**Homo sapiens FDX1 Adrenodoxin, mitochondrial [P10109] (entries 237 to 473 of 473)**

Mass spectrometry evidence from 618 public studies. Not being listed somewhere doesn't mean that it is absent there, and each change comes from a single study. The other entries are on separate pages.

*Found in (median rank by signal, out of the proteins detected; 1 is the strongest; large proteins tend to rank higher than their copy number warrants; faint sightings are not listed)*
  IMR-90 cells: rank 3700 of 7500 (1 study)
  leukemic stem/progenitor cells: rank 3800 of 7800 (1 study)
  cultured adipocytes: rank 3300 of 6000 (1 study)
  skin organoid epidermis: rank 3600 of 7100 (1 study)
  MD55A3 cells: rank 3700 of 7700 (1 study)
  Jurkat cells: rank 3700 of 7500 (7 studies, 620 to 5100)
  MRC-5 cells (Homo sapiens with Simian adenovirus Y25 with Severe acute respiratory syndrome coronavirus 2): rank 3300 of 5900 (1 study)
  LX-2 cells: rank 3700 of 7300 (2 studies, 3400 to 4000)
  HaCaT cells: rank 4100 of 9000 (2 studies, 3100 to 5100)
  MDA-MB-231 cells: rank 3000 of 4900 (17 studies, middle half 2100 to 3400)
  AGS cells: rank 3100 of 5300 (3 studies, 2500 to 3500)
  monocyte-derived mature dendritic cells (Homo sapiens with Human alphaherpesvirus 1): rank 2700 of 3900 (1 study)
  VL-17A cells: rank 3400 of 6100 (1 study)
  iPSC-derived cardiac cells: rank 3600 of 6800 (1 study)
  fibroblasts (Homo sapiens with Murine respirovirus): rank 3700 of 7300 (1 study)
  HUVEC-CS cells: rank 3300 of 5900 (1 study)
  THP-1 cells: rank 3400 of 6200 (3 studies, 2900 to 3700)
  low-grade serous ovarian carcinoma cell lines: rank 3200 of 5500 (1 study)
  skin: rank 3100 of 5200 (3 studies, 1600 to 3400)
  SK-N-SH cells (Homo sapiens with Severe acute respiratory syndrome coronavirus 2): rank 3000 of 4600 (1 study)
  hepatic stellate cells: rank 3500 of 6400 (1 study)
  differentiated neural progenitor cells: rank 3400 of 5900 (1 study)
  kidney endothelial cells: rank 4000 of 8500 (1 study)
  HUVEC: rank 4000 of 8500 (3 studies, 3500 to 5100)
  MRC-5 cells: rank 3400 of 5900 (1 study)
  SW1990 cells: rank 3700 of 7000 (1 study)
  brain microvascular endothelial cells: rank 3600 of 6500 (2 studies, 3400 to 3700)
  MIA PaCa-2 cells: rank 3400 of 6100 (7 studies, 2700 to 4500)
  ovarian clear cell carcinoma cells: rank 3500 of 6100 (1 study)
  Hep3B2.1-7 cells: rank 3600 of 6600 (1 study)
  RD cells: rank 3900 of 7700 (2 studies, 2600 to 5200)
  SK-OV-3 cells: rank 2900 of 4400 (2 studies, 2500 to 3300)
  kidney tubular epithelial cells: rank 4300 of 9200 (1 study)
  SET-2 cells: rank 3400 of 5900 (1 study)
  AML cells: rank 3600 of 6600 (1 study)
  aortic endothelial cells: rank 4100 of 8600 (1 study)
  induced pluripotent stem cells: rank 4000 of 7800 (9 studies, middle half 3200 to 4100)
  hESC-derived organoids: rank 3800 of 7200 (1 study)
  ovarian carcinoma: rank 3000 of 4400 (1 study)
  MOLT-4 cells: rank 3400 of 5600 (2 studies, 2900 to 3800)
  pancreatic tumor: rank 4100 of 8200 (2 studies, 3500 to 4700)
  bone marrow mesenchymal stromal cells: rank 3100 of 4800 (2 studies, 2400 to 3800)
  foreskin fibroblasts: rank 3800 of 7200 (1 study)
  induced neurons: rank 4000 of 7800 (2 studies, 2100 to 5900)
  umbilical vein endothelial cells: rank 3500 of 5900 (2 studies, 2800 to 4200)
  HT-1080 cells: rank 4100 of 8200 (3 studies, 2900 to 5100)
  tumor pericytes: rank 3400 of 5600 (1 study)
  Panc 10.05 cells: rank 3400 of 5500 (1 study)
  GSC456 glioblastoma stem cells: rank 3900 of 7000 (1 study)
  HPAC cells: rank 3600 of 6100 (1 study)
  embryonic stem cells: rank 4100 of 7900 (4 studies, 3500 to 4600)
  A375R cells: rank 3500 of 5600 (1 study)
  DAOY cells: rank 3900 of 7000 (1 study)
  brain endothelial cells: rank 4300 of 8500 (1 study)
  KG-1a cells: rank 3600 of 6000 (1 study)
  A-498 cells: rank 4000 of 7400 (1 study)
  BT-474 cells: rank 4200 of 8000 (2 studies, 3500 to 4900)
  cardiac endothelial cells: rank 4300 of 8400 (1 study)
  RCC4 cells: rank 3800 of 6300 (1 study)
  TT cells: rank 4300 of 8100 (1 study)
  SK-N-BE(2) cells: rank 3900 of 6800 (2 studies, 3600 to 4200)
  SaOS-2 cells: rank 4000 of 7000 (1 study)
  A549-hACE2 cells (Homo sapiens with Severe acute respiratory syndrome coronavirus 2): rank 3900 of 6700 (1 study)
  LM3 cells: rank 3500 of 5300 (1 study)
  A549-hACE2 cells: rank 3900 of 6700 (1 study)
  anterior lens capsule: rank 3600 of 5500 (1 study)
  BT-20 cells: rank 4400 of 8100 (1 study)
  HT-29 cells: rank 4400 of 8300 (4 studies, 2400 to 5600)
  neural progenitor cells: rank 4200 of 7300 (3 studies, 3300 to 4200)
  patient-derived tumoroids: rank 4000 of 6600 (1 study)
  cancer-associated fibroblasts: rank 4000 of 6700 (2 studies, 3900 to 4100)
  head and neck squamous cell carcinoma tumor: rank 4700 of 9200 (1 study)
  BJ-5ta cells: rank 4000 of 6400 (1 study)
  cerebral cortex: rank 3900 of 6200 (2 studies, 3600 to 4200)
  SD-1 cells: rank 3700 of 5700 (1 study)
  HEL92.1.7 cells: rank 3800 of 5800 (1 study)
  MV4-11 cells: rank 4300 of 7400 (3 studies, 4000 to 4700)
  luminal progenitor cells: rank 3800 of 5800 (1 study)
  SU.86.86 cells: rank 4500 of 7900 (1 study)
  choroid plexus organoids: rank 4000 of 6300 (1 study)
  articular chondrocytes: rank 4300 of 7200 (1 study)
  ARPE-19 cells: rank 4600 of 8300 (1 study)
  H1299 cells: rank 4400 of 7500 (2 studies, 3900 to 4900)
  mesangial cells: rank 4200 of 6800 (1 study)
  THP-1 macrophages: rank 4100 of 6300 (2 studies, 3500 to 4800)
  iPSC-derived astrocytes: rank 4300 of 6900 (3 studies, 3900 to 4500)
  OCI-AML3 cells: rank 4000 of 6000 (1 study)
  endothelial colony forming cells: rank 4800 of 8300 (1 study)
  A375 cells: rank 4000 of 6000 (6 studies, 3000 to 4300)
  EBC-1 cells: rank 4400 of 7100 (1 study)
  K029A cells: rank 4200 of 6300 (1 study)
  cultured cancer cells: rank 4800 of 8300 (1 study)
  LS174T cells: rank 4100 of 6000 (1 study)
  liver endothelial cells: rank 4900 of 8400 (1 study)
  U-87 MG cells: rank 4700 of 7900 (2 studies, 4400 to 5100)
  renal proximal tubular epithelial cells (Homo sapiens with BK polyomavirus): rank 4300 of 6400 (1 study)
  synovial membrane: rank 4500 of 7000 (1 study)
  MDA-MB-468 cells: rank 4400 of 6700 (3 studies, 2800 to 4600)
  glioma stem cells: rank 5000 of 8500 (2 studies, 3600 to 6400)
  OVCAR-3 cells: rank 5100 of 8700 (2 studies, 4000 to 6100)
  fibroblasts (Homo sapiens with human cytomegalovirus): rank 4400 of 6600 (1 study)
  renal proximal tubular epithelial cells: rank 4400 of 6400 (1 study)
  MelJuSo cells: rank 4500 of 6700 (1 study)
  mobilized peripheral blood CD34+ cells: rank 5100 of 8300 (1 study)
  OCI-Ly1 cells: rank 5000 of 7900 (1 study)
  HFFF-TERT fibroblasts (Homo sapiens with Human betaherpesvirus 5): rank 4900 of 7800 (1 study)
  THP-1 macrophages (Homo sapiens with Vaccinia virus): rank 4800 of 7200 (1 study)
  NALM-6 cells: rank 5100 of 8100 (1 study)
  SH-SY5Y cells: rank 5000 of 7500 (9 studies, middle half 3700 to 5200)
  1BR3-hTERT cells: rank 5000 of 7400 (1 study)
  white matter: rank 4800 of 6900 (1 study)
  NCI-H929 cells: rank 5400 of 8500 (1 study)
  iPSC-derived neural cells: rank 5500 of 8300 (1 study)
  blood outgrowth endothelial cells: rank 5500 of 8300 (1 study)
  prefrontal cortex: rank 5700 of 8500 (1 study)
  COR-L24 cells: rank 5800 of 8500 (1 study)
  1321N1 cells: rank 6600 of 11000 (1 study)

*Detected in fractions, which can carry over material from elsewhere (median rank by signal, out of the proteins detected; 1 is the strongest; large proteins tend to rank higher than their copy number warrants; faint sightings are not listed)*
  K562 cells, mitochondria soluble fraction: rank 410 of 2200 (1 study)
  HEK293 cells, mitochondria: rank 710 of 3400 (3 studies, 410 to 750)
  liver, RIPA-soluble fraction: rank 580 of 2200 (1 study)
  HEK293T cells, mitochondria: rank 660 of 2800 (1 study)
  HEK293F cells, microsomes: rank 790 of 3500 (1 study)
  HEK293F cells, cytoplasm: rank 1200 of 5700 (1 study)
  liver, low-speed pellet: rank 990 of 3600 (1 study)
  U2OS cells, mitochondria-enriched membranes: rank 1100 of 3900 (1 study)

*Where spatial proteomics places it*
  mitochondrion: U2OS cells, NCI-H2009 cells, Flp-In 293 cells, MRC-5 cells, fibroblasts, HFFF2 cells, liver, HEK293 cells, SGBS adipocytes, THP-1 cells

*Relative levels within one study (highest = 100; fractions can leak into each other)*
  bone cancer cell lines 100, urinary tract cancer cells 89, biliary tract cancer cell lines 81, prostate cancer cell lines 81, down to autonomic ganglia cancer cell lines 34
  SK-BR-3 cells 100, HCC1937 cells 76, HCC1187 cells 75, MCF7 cells 70, down to HCC1954 cells 50
  T47D cells 100, MCF7 cells 85, BT-20 cells 78, MDA-MB-157 cells 76, down to HCC1143 cells 49
  MDA-MB-468 cells 100, HCC1937 cells 99, MDA-MB-231 cells 71, BT-549 cells 63, down to SUM185PE cells 38
  hepatocytes 100, Kupffer cells 7, hepatic stellate cells 6, liver sinusoidal endothelial cells 3
  SH-4 cells 100, SK-MEL-3 cells 96, SK-MEL-1 cells 83, G-361 cells 60, down to A375 cells 18
  KYSE-270 cells 100, TT cells 83, SU.86.86 cells 61, COR-L24 cells 35
  HEK293T cells 100, CAL-33 cells 92, Jurkat cells 74, SK-N-AS cells 35
  HuH-6 cells 100, HepG2 cells 59, HLE cells 59, PLC/PRF/5 cells 51, down to SNU-182 cells 29
  NCI-H2030 cells 100, MCF7 cells 97, BLM cells 92, NCI-H1975 cells 87, down to SK-MEL-147 cells 49
  Huh-6 cells 100, PH5CH-LTm cells 65, HepG2 cells 59, HLE cells 59, down to SNU-182 cells 29
  NCI-H1437 cells culture medium 100, NCI-H23 cells culture medium 30, NCI-H1975 cells culture medium 26
  MCF10A cells 100, MDA-MB-231 cells 74, BT-549 cells 42
  fractions of HEK293T cells: whole 100, microsomes 32, REEP5-positive ER membrane vesicles 18
  fractions of HEK293T cells: whole 100, microsomes 96, SEC61b-positive ER membrane vesicles 54

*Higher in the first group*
  adrenocortical tumour vs normal adrenal tissue [adrenal gland tissue from children]: 1.9-fold (n=32)
  osteogenic induction for 14 days vs growth medium (day 0), control shRNA cells [human ASC/TERT1 adipose-derived mesenchymal stem cells carrying a control shRNA vector]: 2.6-fold (n=3)
  SARS-CoV-2 infection vs mock [primary human brain astrocytes cultured from healthy cortical tissue]: 1.4-fold (n=3)
  HIV-1 and SARS-CoV-2 co-infection vs mock [primary human brain astrocytes cultured from healthy cortical tissue]: 1.5-fold (n=3)
  EBV infection (2 days) vs uninfected [primary B cells isolated from human peripheral blood and cultured]: 1.8-fold (n=3)
  EBV infection (4 days) vs uninfected [primary B cells isolated from human peripheral blood and cultured]: 1.7-fold (n=3)
  EBV infection (7 days) vs uninfected [primary B cells isolated from human peripheral blood and cultured]: 1.7-fold (n=3)
  EBV infection (14 days) vs uninfected [primary B cells isolated from human peripheral blood and cultured]: 1.6-fold (n=3)
  differentiated cells vs stem cells [differentiated epithelial cells of human colon organoids grown in vitro vs stem cells of human colon organoids grown in vitro]: 2.2-fold (n=3)
  STM METTL3 inhibitor vs DMSO [cultured human cells]: 1.5-fold (n=4)
  30 days of differentiation vs undifferentiated stem cells [human neocortex-derived neuroepithelial stem cell cultures]: 1.6-fold (n=3)
  60 days of differentiation vs undifferentiated stem cells [human neocortex-derived neuroepithelial stem cell cultures]: 2.8-fold (n=3)
  90 days of differentiation vs undifferentiated stem cells [human neocortex-derived neuroepithelial stem cell cultures]: 2.2-fold (n=3)
  120 days of differentiation vs undifferentiated stem cells [human neocortex-derived neuroepithelial stem cell cultures]: 1.6-fold (n=2)
  rosiglitazone vs solvent control [adipocytes differentiated in culture from stromal vascular fraction cells of human subcutaneous adipose tissue]: 2.7-fold (n=7)
  neoplastic parenchyma vs histologically healthy acinar parenchyma [microdissected parenchymal regions of pancreas from pancreatic ductal adenocarcinoma patients]: 2.6-fold (n=9)
  HSV-1 infection 36 h vs 0 h [human gingival fibroblasts cultured in vitro]: 1.5-fold (n=3)
  indisulam (24 h) vs DMSO [human HCT116 cells]: 1.5-fold (n=6)
  chronic heat stress 39 °C for 4 days vs 37 °C, wild type [human HEK293T cells]: 1.6-fold (n=3)
  induced hepatocytes vs iPSCs, both control [induced hepatocytes differentiated from human iPSCs in culture vs human induced pluripotent stem cells]: 2.6-fold (n=5)
  day 1 vs day 0 of neuronal differentiation [H9 human embryonic stem cells differentiating into induced neurons by NGN2 induction]: 1.6-fold (n=2)
  day 2 vs day 0 of neuronal differentiation [H9 human embryonic stem cells differentiating into induced neurons by NGN2 induction]: 1.5-fold (n=2)
  day 4 vs day 0 of neuronal differentiation [H9 human embryonic stem cells differentiating into induced neurons by NGN2 induction]: 1.5-fold (n=2)
  day 17 of differentiation vs day 0 [human induced pluripotent stem cells differentiated into keratinocytes in culture]: 1.6-fold (n=5)
  day 7 of differentiation vs day 0 iPSCs [human Ff-I01 iPSCs differentiated into hepatocyte-like cells in 2D culture]: 2.2-fold (n=3)
  day 9 of differentiation vs day 0 iPSCs [human Ff-I01 iPSCs differentiated into hepatocyte-like cells in 2D culture]: 2.1-fold (n=3)
  day 11 of differentiation vs day 0 iPSCs [human Ff-I01 iPSCs differentiated into hepatocyte-like cells in 2D culture]: 2.5-fold (n=3)
  day 13 of differentiation vs day 0 iPSCs [human Ff-I01 iPSCs differentiated into hepatocyte-like cells in 2D culture]: 4.6-fold (n=3); this study has 2 more such comparisons
  activation for 18 h vs unstimulated [human Jurkat T cells]: 1.7-fold (n=3)
  aortic valve stenosis vs mitral valve regurgitation [left ventricular myocardial tissue of human adults]: 2-fold (n=17)
  apalutamide-resistant vs parental [human LNCaP prostate cancer cells grown as 3D organoids in matrix]: 1.6-fold (n=4)
  LNCaP prostate cancer cells vs benign RWPE-1 cells, both in MEM [human LNCaP prostate cancer cells vs human RWPE-1 benign prostate epithelial cells]: 1.9-fold (n=3)
  FGF2 (24 h) vs control [human MCF-7 breast cancer cells]: 2-fold (n=3)
  FGF4 (24 h) vs control [human MCF-7 breast cancer cells]: 1.6-fold (n=3)
  Plasmax vs DMEM culture medium [human MDA-MB-231BR breast cancer cells]: quantified only in Plasmax (n=3)
  E14 (1 µM, 18 h) vs DMSO [human MM.1S multiple myeloma cells]: 1.8-fold (n=4)
  CAF-induced MDSC vs immature dendritic cells [monocyte-derived myeloid cells from healthy human blood donors]: 12-fold (n=3)
  5 uM brequinar (24 h) vs DMSO [human PaTu-8988T pancreatic cancer cells]: 1.5-fold (n=3)
  prostratin vs untreated [human U1 promonocytic cells latently infected with HIV-1]: 1.9-fold (n=3)
  temozolomide for 6 days vs untreated [human U251 glioblastoma cells under continuous temozolomide treatment]: 2.2-fold (n=5)
  temozolomide for 10 days vs untreated [human U251 glioblastoma cells under continuous temozolomide treatment]: 2.1-fold (n=5)

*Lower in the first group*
  PeS-9 (4 µM, 48 h) vs DMSO vehicle [human 22Rv1 prostate cancer cells]: 2.7-fold (n=3)
  PRDX6 knockdown vs control siRNA, both with 4 Gy ionizing radiation [human A549 lung carcinoma cells]: 1.7-fold (n=3)
  prototypic OROV BeAn infection vs mock [brain organoids derived from human induced pluripotent stem cells]: quantified only in Mock (n=3)
  BT-549 triple-negative breast cancer cells vs non-tumorigenic MCF-10A cells [human BT-549 breast cancer cells vs human MCF-10A breast epithelial cells]: 2.3-fold (n=9)
  covalent PIN1 inhibitor CL41 vs DMSO [cultured human cells]: 1.9-fold (n=2)
  covalent PIN1 inhibitor CL71 vs DMSO [cultured human cells]: 1.4-fold (n=2)
  covalent PIN1 inhibitor CL74 vs DMSO [cultured human cells]: 1.4-fold (n=2)
  FBL knockdown vs scrambled control, 96 h [cultured human cells]: 1.4-fold (n=3)
  embryoid body differentiation vs undifferentiated stem cells [embryoid bodies differentiated from human H9 embryonic stem cells vs human H9 embryonic stem cells]: 1.4-fold (n=3)
  chloroquine vs untreated [human Hap1 cells]: 2.2-fold (n=2)
  chloroquine vs untreated, both DDI2 knockout [human Hap1 cells]: 2.9-fold (n=2)
  TGFB1 (10 ng/mL, 48 h) vs untreated [human HCCLM3 hepatocellular carcinoma cells]: 2.1-fold (n=3)
  BI03058451 (1 µM, 24 h) vs DMSO [human HEK293 cells]: 1.5-fold (n=3)
  cycloheximide (100 µg/ml, 24 h) vs DMSO [human HEK293 cells]: 1.6-fold (n=3)
  CC-885 (1 µM, 24 h) vs DMSO [human HEK293 cells]: 1.4-fold (n=3)
  COX6B1 knockout vs wild type [human HEK293 cells]: 1.7-fold (n=3)
  MG132 vs DMSO in complete medium [human HEK293T cells]: 2.1-fold (n=4)
  MLN4924 vs DMSO in complete medium [human HEK293T cells]: 1.7-fold (n=4)
  MG132 vs DMSO in cysteine-free medium [human HEK293T cells]: 2.3-fold (n=4)
  high-dose deoxynivalenol vs DMSO vehicle [differentiated human HepaRG hepatocyte-like cells]: quantified only in DMSO control (n=4)
  HNF4A DNA-binding domain deletion vs wild type, at day 9 [hepatic progenitor cells (day 9 of differentiation) derived from human embryonic stem cells]: 2.3-fold (n=4)
  HNF4A DNA-binding domain deletion vs wild type, at day 16 [immature hepatocytes (day 16 of differentiation) derived from human embryonic stem cells]: 5-fold (n=4)
  elesclomol with CuCl2 vs vehicle (DMSO) [human HT-1080 fibrosarcoma cells]: 1.6-fold (n=3)
  Ngn2-induced neurons (18 days) vs hiPSCs [human hiPSC-derived Ngn2-induced neurons vs human hiPSCs]: 4.7-fold (n=2)
  day 7 of neuronal induction vs undifferentiated iPSCs [human iPSC-derived cells carrying doxycycline-inducible NGN2, cultured feeder-free]: 2.6-fold (n=3)
  day 14 of neuronal induction vs undifferentiated iPSCs [human iPSC-derived cells carrying doxycycline-inducible NGN2, cultured feeder-free]: 2.8-fold (n=3)
  day 60 vs day 5 of maturation, cTnC D65A mutant [human iPSC-derived cardiomyocytes]: 3.7-fold (n=3)
  100 nM CG-428 (2 h) vs DMSO [human KM-12 colorectal cancer cells]: 1.7-fold (n=3)
  severe alcohol-related hepatitis vs healthy liver [RIPA-soluble protein fraction of human liver tissue]: 1.6-fold (n=11)
  MALAT1 knockdown vs negative control [human LM3 hepatocellular carcinoma cells]: quantified only in control (n=3)
  TGF-β1 (10 days) vs untreated [human MCF10A cells]: 1.7-fold (n=2)
  STARD7 shRNA knockdown vs control shRNA [human MCF7 breast cancer cells]: 1.5-fold (n=3)
  100 nM crenolanib vs DMSO control [human MOLM-14 acute myeloid leukemia cells]: 1.6-fold (n=3)
  crenolanib plus HPI-1 combination vs DMSO control [human MOLM-14 acute myeloid leukemia cells]: 1.6-fold (n=3)
  compound T (48 h) vs DMSO [human PC3 cells]: 2.6-fold (n=3)
  day 3 vs day 0 of neuronal induction, 2D culture [human ReNcell neural stem cells differentiated into neurons]: 2.1-fold (n=2)
  day 18 vs day 0 of neuronal induction, 2D culture [human ReNcell neural stem cells differentiated into neurons]: 1.4-fold (n=2)
  day 8 vs day 0 of neuronal induction, 3D culture [human ReNcell neural stem cells differentiated into neurons]: 1.4-fold (n=2)
  2 days after wounding vs 1 day after wounding [full-thickness skin biopsies from leg wounds of healthy older adults]: 1.7-fold (n=14)
  7 days after wounding vs 1 day after wounding [full-thickness skin biopsies from leg wounds of healthy older adults]: 2-fold (n=14)
  periprosthetic joint infection vs non-infectious arthroplasty failure [sonicate fluid from arthroplasty components removed at revision surgery from people]: 1.9-fold (n=24)
  acidic pH 6.4 vs pH 7.4, both in hypoxia [human SW1222 colorectal cancer cells]: 1.9-fold (n=3)
  BAP1 overexpression vs control, after syncytiotrophoblast differentiation [syncytiotrophoblasts differentiated in culture from human trophoblast stem cells]: 2.5-fold (n=3)

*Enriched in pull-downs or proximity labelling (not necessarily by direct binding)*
  10 uM Rabazi probe vs 10 uM rabeprazole without azide [probe-labelling pull-downs from human HEK293 MSR cells]: 4.9-fold (n=3)
  673A-Ald probe pull-down vs DMSO no-probe control [streptavidin pull-downs from human cells with doxycycline-induced NRAS Q61R expression after 14 days of senescence induction]: quantified only in 673A-Ald probe (n=4)

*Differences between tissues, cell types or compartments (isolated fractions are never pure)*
  membrane/organelle fraction vs cytosol, resting cells [Homo sapiens CD4+ T cells]: 4.2-fold higher (n=3)
  nuclear fraction vs cytoplasmic fraction [Homo sapiens HEK293F cells]: quantified only in cytoplasm input (n=4)
  microsomes vs cell lysate [human HEK293T cells expressing cleavable epitope-tagged REEP5]: 3.2-fold lower (n=3)
  hepatic stellate cells vs hepatocytes [Homo sapiens]: 14-fold lower (n=3)
  HepG2 cells vs PH5CH hepatocytes [Homo sapiens]: 1.5-fold higher (n=3)
  liver sinusoidal endothelial cells vs hepatocytes [Homo sapiens]: 30-fold lower (n=3)
  PC3 vs 22RV1 cells, both vehicle controls in full medium [Homo sapiens]: 2-fold lower (n=2)
  RKO cells vs iPSCs [Homo sapiens]: 1.3-fold higher (n=3)
  SCC-25 cells vs HSC-6 cells [Homo sapiens]: 2.1-fold higher (n=3)
  fibroblast-like synoviocytes vs mesenchymal stromal cells [Homo sapiens]: 2.4-fold higher (n=5)